Calr3 – Calreticulin, Rattus norvegicus

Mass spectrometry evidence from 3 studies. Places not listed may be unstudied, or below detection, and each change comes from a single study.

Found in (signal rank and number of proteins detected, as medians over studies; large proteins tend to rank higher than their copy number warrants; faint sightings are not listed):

spermatids  #1500 of 4200 (1 study)
spermatocytes  #1800 of 4300 (1 study)
testis  #2000 of 4400 (2 studies)

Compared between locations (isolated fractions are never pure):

testis vs kidney, in Rattus norvegicus: quantified only in testis (n=4)